Phosphoglucosamine mutase (glmM), Bordetella pertussis [Q7VZ59]

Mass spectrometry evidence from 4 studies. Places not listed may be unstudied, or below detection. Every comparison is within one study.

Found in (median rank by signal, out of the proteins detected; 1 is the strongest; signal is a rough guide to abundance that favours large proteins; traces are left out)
cultured cells: #190 of 1500 (4 studies, 94 to 230)

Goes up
Bordetella pertussis Tohama I cultured in Steiner-Scholte medium | iron-depleted vs iron-replete medium, wild type | 1.8-fold (n=4)
Bordetella pertussis Tohama I cultured in Steiner-Scholte medium | iron-depleted vs iron-replete medium, hfq mutant | 1.8-fold (n=4)